**CLEC11A (C-type lectin domain containing 11A), Sus scrofa**

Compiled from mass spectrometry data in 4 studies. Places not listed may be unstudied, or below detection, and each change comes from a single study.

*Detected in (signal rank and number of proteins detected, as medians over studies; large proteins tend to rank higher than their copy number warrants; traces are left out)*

glomerulus — no. 480 of 1400 (1 study)
blood plasma — no. 450 of 1000 (1 study)
lung — no. 3900 of 6100 (1 study)

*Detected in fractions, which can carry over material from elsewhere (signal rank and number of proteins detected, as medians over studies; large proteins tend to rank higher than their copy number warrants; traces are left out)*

blood plasma, depleted of abundant proteins — no. 290 of 1100 (1 study)